## EF-hand domain-containing protein (JEQ12_014609) in Ovis aries

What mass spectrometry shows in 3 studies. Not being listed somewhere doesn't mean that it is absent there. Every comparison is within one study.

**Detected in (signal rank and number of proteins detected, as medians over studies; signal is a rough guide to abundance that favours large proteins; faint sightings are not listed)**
- lymphatic muscle cells: rank 130 of 770 (1 study)
- liver: rank 360 of 4800 (1 study)

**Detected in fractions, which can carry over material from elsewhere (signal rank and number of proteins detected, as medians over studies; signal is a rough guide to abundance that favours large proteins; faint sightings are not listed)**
- amniotic epithelial cells, culture medium: rank 84 of 2400 (1 study)
- amniotic epithelial cells, microvesicle-depleted culture medium: rank 120 of 2100 (1 study)